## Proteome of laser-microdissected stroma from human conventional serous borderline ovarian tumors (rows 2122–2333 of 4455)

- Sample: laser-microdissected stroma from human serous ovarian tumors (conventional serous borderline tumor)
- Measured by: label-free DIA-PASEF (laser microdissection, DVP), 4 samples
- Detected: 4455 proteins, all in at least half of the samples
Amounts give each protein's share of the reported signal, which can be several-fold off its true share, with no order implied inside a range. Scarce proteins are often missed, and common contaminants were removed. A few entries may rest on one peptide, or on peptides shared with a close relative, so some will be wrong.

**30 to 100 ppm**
- ACOT7, Cytosolic acyl coenzyme A thioester hydrolase [O00154]
- ACOT9, Acyl-coenzyme A thioesterase 9, mitochondrial [Q9Y305]
- ACP2, Lysosomal acid phosphatase [P11117]
- ADCK2, Uncharacterized aarF domain-containing protein kinase 2 [Q7Z695]
- AFDN, Afadin [P55196]
- ANK3, Ankyrin-3 [Q12955]
- ANP32E, Acidic leucine-rich nuclear phosphoprotein 32 family member E [Q9BTT0]
- APOL1, Apolipoprotein L1 [O14791]
- APPL1, DCC-interacting protein 13-alpha [Q9UKG1]
- ARHGEF2, Rho guanine nucleotide exchange factor 2 [Q92974]
- ATG4B, Cysteine protease ATG4B [Q9Y4P1]
- ATP6V1C1, V-type proton ATPase subunit C 1 [P21283]
- ATP6V1H, V-type proton ATPase subunit H [Q9UI12]
- BAZ1B, Tyrosine-protein kinase BAZ1B [Q9UIG0]
- BCAM, Basal cell adhesion molecule [P50895]
- BCL2A1, Bcl-2-related protein A1 [Q16548]
- BPNT2, Golgi-resident adenosine 3',5'-bisphosphate 3'-phosphatase [Q9NX62]
- C11orf68, UPF0696 protein C11orf68 [Q9H3H3]
- C1QTNF3, Complement C1q tumor necrosis factor-related protein 3 [Q9BXJ4]
- CAB39L, Calcium-binding protein 39-like [Q9H9S4]
- CASP1, Caspase-1 [P29466]
- CBFB, Core-binding factor subunit beta [Q13951]
- CBX5, Chromobox protein homolog 5 [P45973]
- CD276, CD276 antigen [Q5ZPR3]
- CD55, Complement decay-accelerating factor [P08174]
- CDH1, Cadherin-1 [P12830]
- CENPV, Centromere protein V [Q7Z7K6]
- CFAP20, Cilia- and flagella-associated protein 20 [Q9Y6A4]
- CHMP1A, Charged multivesicular body protein 1a [Q9HD42]
- CKAP5, Cytoskeleton-associated protein 5 [Q14008]
- CLEC11A, C-type lectin domain family 11 member A [Q9Y240]
- CNPY4, Protein canopy homolog 4 [Q8N129]
- CNRIP1, CB1 cannabinoid receptor-interacting protein 1 [Q96F85]
- COL8A1, Collagen alpha-1(VIII) chain [P27658]
- COPS5, COP9 signalosome complex subunit 5 [Q92905]
- CPN1, Carboxypeptidase N catalytic chain [P15169]
- CSDE1, Cold shock domain-containing protein E1 [O75534]
- CSNK1A1, Casein kinase I isoform alpha [P48729]
- CTNNBL1, Beta-catenin-like protein 1 [Q8WYA6]
- CTSS, Cathepsin S [P25774]
- CYB5B, Cytochrome b5 type B [O43169]
- DAB2, Disabled homolog 2 [P98082]
- DAP, Death-associated protein 1 [P51397]
- DAPK3, Death-associated protein kinase 3 [O43293]
- DFFA, DNA fragmentation factor subunit alpha [O00273]
- DGLUCY, D-glutamate cyclase, mitochondrial [Q7Z3D6]
- DIABLO, Diablo IAP-binding mitochondrial protein [Q9NR28]
- DNAJB1, DnaJ homolog subfamily B member 1 [P25685]
- DOCK7, Dedicator of cytokinesis protein 7 [Q96N67]
- EPDR1, Mammalian ependymin-related protein 1 [Q9UM22]
- EPM2AIP1, EPM2A-interacting protein 1 [Q7L775]
- ERG28, Ergosterol biosynthetic protein 28 homolog [Q9UKR5]
- ERGIC3, Endoplasmic reticulum-Golgi intermediate compartment protein 3 [Q9Y282]
- EXOC2, Exocyst complex component 2 [Q96KP1]
- FCER1G, High affinity immunoglobulin epsilon receptor subunit gamma [P30273]
- FLRT2, Leucine-rich repeat transmembrane protein FLRT2 [O43155]
- FRMPD4, FERM and PDZ domain-containing protein 4 [Q14CM0]
- FUCA1, Tissue alpha-L-fucosidase [P04066]
- GALNT1, Polypeptide N-acetylgalactosaminyltransferase 1 [Q10472]
- GBP2, Guanylate-binding protein 2 [P32456]
- GIMAP1, GTPase IMAP family member 1 [Q8WWP7]
- GLRX3, Glutaredoxin-3 [O76003]
- GLYR1, Cytokine-like nuclear factor N-PAC [Q49A26]
- GMPR2, GMP reductase 2 [Q9P2T1]
- GNAI1, Guanine nucleotide-binding protein G(i) subunit alpha-1 [P63096]
- GNAQ, Guanine nucleotide-binding protein G(q) subunit alpha [P50148]
- GRPEL1, GrpE protein homolog 1, mitochondrial [Q9HAV7]
- GTPBP4, GTP-binding protein 4 [Q9BZE4]
- GUK1, Guanylate kinase [Q16774]
- HAGH, Hydroxyacylglutathione hydrolase, mitochondrial [Q16775]
- HGS, Hepatocyte growth factor-regulated tyrosine kinase substrate [O14964]
- HIBCH, 3-hydroxyisobutyryl-CoA hydrolase, mitochondrial [Q6NVY1]
- HM13, Signal peptide peptidase [Q8TCT9]
- IDE, Insulin-degrading enzyme [P14735]
- IDH3B, Isocitrate dehydrogenase [NAD] subunit beta, mitochondrial [O43837]
- IDH3G, Isocitrate dehydrogenase [NAD] subunit gamma, mitochondrial [P51553]
- IGBP1, Immunoglobulin-binding protein 1 [P78318]
- IGHG3, Immunoglobulin heavy constant gamma 3 [P01860]
- IGHV2-5, Immunoglobulin heavy variable 2-5 [P01817]
- IGKJ3, Immunoglobulin kappa joining 3 [A0A0A0MT96]
- IGKV2-30, Immunoglobulin kappa variable 2-30 [P06310]
- IGKV2D-24/IGKV2-24, Probable non-functional immunoglobulin kappa variable 2D-24 [A0A075B6R9]
- IGLV9-49, Immunoglobulin lambda variable 9-49 [A0A0B4J1Y8]
- IK, Protein Red [Q13123]
- IRF9, Interferon regulatory factor 9 [Q00978]
- ISOC2, Isochorismatase domain-containing protein 2 [Q96AB3]
- ITGAM, Integrin alpha-M [P11215]
- JCAD, Junctional cadherin 5-associated protein [Q9P266]
- KMT2D, Histone-lysine N-methyltransferase 2D [O14686]
- LDAH, Lipid droplet-associated hydrolase [Q9H6V9]
- LMCD1, LIM and cysteine-rich domains protein 1 [Q9NZU5]
- LNPK, Endoplasmic reticulum junction formation protein lunapark [Q9C0E8]
- LTBP1, Latent-transforming growth factor beta-binding protein 1 [Q14766]
- MAN2B1, Lysosomal alpha-mannosidase [O00754]
- MARS1, Methionine--tRNA ligase, cytoplasmic [P56192]
- MEMO1, Protein MEMO1 [Q9Y316]
- METAP2, Methionine aminopeptidase 2 [P50579]
- MOV10, Helicase MOV-10 [Q9HCE1]
- MRC1, Macrophage mannose receptor 1 [P22897]
- MRPL38, Large ribosomal subunit protein mL38 [Q96DV4]
- MRPL58, Large ribosomal subunit protein mL62 [Q14197]
- MRPS34, Small ribosomal subunit protein mS34 [P82930]
- MSH6, DNA mismatch repair protein Msh6 [P52701]
- MTA2, Metastasis-associated protein MTA2 [O94776]
- MUC5B, Mucin-5B [Q9HC84]
- MYDGF, Myeloid-derived growth factor [Q969H8]
- MYO16, Unconventional myosin-XVI [Q9Y6X6]
- MYSM1, Deubiquitinase MYSM1 [Q5VVJ2]
- NAT10, RNA cytidine acetyltransferase [Q9H0A0]
- NDUFA4, Cytochrome c oxidase subunit NDUFA4 [O00483]
- NEK9, Serine/threonine-protein kinase Nek9 [Q8TD19]
- NES, Nestin [P48681]
- NEXN, Nexilin [Q0ZGT2]
- NFKB2, Nuclear factor NF-kappa-B p100 subunit [Q00653]
- NIPSNAP3A, Protein NipSnap homolog 3A [Q9UFN0]
- NRP2, Neuropilin-2 [O60462]
- NUCB2, Nucleobindin-2 [P80303]
- NUDT5, ADP-sugar pyrophosphatase [Q9UKK9]
- NUP107, Nuclear pore complex protein Nup107 [P57740]
- NUP133, Nuclear pore complex protein Nup133 [Q8WUM0]
- NUP85, Nuclear pore complex protein Nup85 [Q9BW27]
- OBSL1, Obscurin-like protein 1 [O75147]
- PALMD, Palmdelphin [Q9NP74]
- PAPSS2, Bifunctional 3'-phosphoadenosine 5'-phosphosulfate synthase 2 [O95340]
- PBDC1, Protein PBDC1 [Q9BVG4]
- PCDHB18P, Putative protocadherin beta-18 [Q96TA0]
- PCNA, Proliferating cell nuclear antigen [P12004]
- PCNP, PEST proteolytic signal-containing nuclear protein [Q8WW12]
- PEA15, Astrocytic phosphoprotein PEA-15 [Q15121]
- PFAS, Phosphoribosylformylglycinamidine synthase [O15067]
- PHLDB1, Pleckstrin homology-like domain family B member 1 [Q86UU1]
- PIAS2, E3 SUMO-protein ligase PIAS2 [O75928]
- PIGS, GPI-anchor transamidase component PIGS [Q96S52]
- PITPNB, Phosphatidylinositol transfer protein beta isoform [P48739]
- PLAA, Phospholipase A-2-activating protein [Q9Y263]
- PLBD2, Putative phospholipase B-like 2 [Q8NHP8]
- PLCD3, 1-phosphatidylinositol 4,5-bisphosphate phosphodiesterase delta-3 [Q8N3E9]
- PNPLA6, Patatin-like phospholipase domain-containing protein 6 [Q8IY17]
- PNPLA8, Calcium-independent phospholipase A2-gamma [Q9NP80]
- POLD1, DNA polymerase delta catalytic subunit [P28340]
- PPARGC1A, Peroxisome proliferator-activated receptor gamma coactivator 1-alpha [Q9UBK2]
- PRP4K, Serine/threonine-protein kinase PRP4 homolog [Q13523]
- PTPN11, Tyrosine-protein phosphatase non-receptor type 11 [Q06124]
- PZP, Pregnancy zone protein [P20742]
- RALA, Ras-related protein Ral-A [P11233]
- RAVER1, Ribonucleoprotein PTB-binding 1 [Q8IY67]
- RBMS1, RNA-binding motif, single-stranded-interacting protein 1 [P29558]
- RBMXL1, RNA binding motif protein, X-linked-like-1 [Q96E39]
- RFT1, Man(5)GlcNAc(2)-PP-dolichol translocation protein RFT1 [Q96AA3]
- RHEB, GTP-binding protein Rheb [Q15382]
- RHOT1, Mitochondrial Rho GTPase 1 [Q8IXI2]
- RPS17, Small ribosomal subunit protein eS17 [P08708]
- RPS29, Small ribosomal subunit protein uS14 [P62273]
- RPS6KA3, Ribosomal protein S6 kinase alpha-3 [P51812]
- RRP9, U3 small nucleolar RNA-interacting protein 2 [O43818]
- RUFY1, RUN and FYVE domain-containing protein 1 [Q96T51]
- SAMM50, Sorting and assembly machinery component 50 homolog [Q9Y512]
- SCAMP2, Secretory carrier-associated membrane protein 2 [O15127]
- SCFD1, Sec1 family domain-containing protein 1 [Q8WVM8]
- SEC13, Protein SEC13 homolog [P55735]
- SEC24A, Protein transport protein Sec24A [O95486]
- SERINC5, Serine incorporator 5 [Q86VE9]
- SERPINE2, Glia-derived nexin [P07093]
- SKIC8, Superkiller complex protein 8 [Q9GZS3]
- SLC25A12, Electrogenic aspartate/glutamate antiporter SLC25A12, mitochondrial [O75746]
- SLC35A4, SLC35A4 upstream open reading frame protein [L0R6Q1]
- SLFN5, Schlafen family member 5 [Q08AF3]
- SMARCD2, SWI/SNF-related matrix-associated actin-dependent regulator of chromatin subfamily D member 2 [Q92925]
- SMCHD1, Structural maintenance of chromosomes flexible hinge domain-containing protein 1 [A6NHR9]
- SMURF1, E3 ubiquitin-protein ligase SMURF1 [Q9HCE7]
- SNRPB2, U2 small nuclear ribonucleoprotein B'' [P08579]
- SORBS3, Vinexin [O60504]
- SRPRA, Signal recognition particle receptor subunit alpha [P08240]
- SRPRB, Signal recognition particle receptor subunit beta [Q9Y5M8]
- SRSF11, Serine/arginine-rich splicing factor 11 [Q05519]
- STAMBP, STAM-binding protein [O95630]
- STARD3, StAR-related lipid transfer protein 3 [Q14849]
- STAT5B, Signal transducer and activator of transcription 5B [P51692]
- STRAP, Serine-threonine kinase receptor-associated protein [Q9Y3F4]
- STS, Steryl-sulfatase [P08842]
- STX7, Syntaxin-7 [O15400]
- SUGP2, SURP and G-patch domain-containing protein 2 [Q8IX01]
- SULT1A1, Sulfotransferase 1A1 [P50225]
- SUPT5H, Transcription elongation factor SPT5 [O00267]
- TCEAL4, Transcription elongation factor A protein-like 4 [Q96EI5]
- TCIRG1, V-type proton ATPase 116 kDa subunit a 3 [Q13488]
- TECR, Very-long-chain enoyl-CoA reductase [Q9NZ01]
- TGFBR3, Transforming growth factor beta receptor type 3 [Q03167]
- THBS2, Thrombospondin-2 [P35442]
- THBS3, Thrombospondin-3 [P49746]
- THYN1, Thymocyte nuclear protein 1 [Q9P016]
- TIPRL, TIP41-like protein [O75663]
- TMEM263, Transmembrane protein 263 [Q8WUH6]
- TOR4A, Torsin-4A [Q9NXH8]
- TRAPPC1, Trafficking protein particle complex subunit 1 [Q9Y5R8]
- TRIM22, E3 ubiquitin-protein ligase TRIM22 [Q8IYM9]
- TRIOBP, TRIO and F-actin-binding protein [Q9H2D6]
- TRUB1, Pseudouridylate synthase TRUB1 [Q8WWH5]
- TST, Thiosulfate sulfurtransferase [Q16762]
- UBQLN1, Ubiquilin-1 [Q9UMX0]
- UBR5, E3 ubiquitin-protein ligase UBR5 [O95071]
- UBXN6, UBX domain-containing protein 6 [Q9BZV1]
- USP9X, Ubiquitin carboxyl-terminal hydrolase 9X [Q93008]
- UVRAG, UV radiation resistance-associated gene protein [Q9P2Y5]
- VPS13C, Intermembrane lipid transfer protein VPS13C [Q709C8]
- VPS16, Vacuolar protein sorting-associated protein 16 homolog [Q9H269]
- VPS18, Vacuolar protein sorting-associated protein 18 homolog [Q9P253]
- VPS26B, Vacuolar protein sorting-associated protein 26B [Q4G0F5]
- VPS33A, Vacuolar protein sorting-associated protein 33A [Q96AX1]
- YARS2, Tyrosine--tRNA ligase, mitochondrial [Q9Y2Z4]
- ZNF22, Zinc finger protein 22 [P17026]
- ZNF326, DBIRD complex subunit ZNF326 [Q5BKZ1]